# RHTO_07977 (Cysteine-rich PDZ-binding protein), Rhodotorula toruloides [M7XFL2]

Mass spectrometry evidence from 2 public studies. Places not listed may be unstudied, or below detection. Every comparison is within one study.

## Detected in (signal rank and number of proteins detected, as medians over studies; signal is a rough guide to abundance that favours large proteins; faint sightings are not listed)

cultured cells; #1300 of 2000 (1 study)

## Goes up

Rhodotorula toruloides cells grown on xylose in batch bioreactors; 120 h stationary phase vs 48 h exponential phase: 2.4-fold (n=3)
Rhodotorula toruloides cells grown on xylose in batch bioreactors; 168 h late stationary phase vs 48 h exponential phase: 2.7-fold (n=3)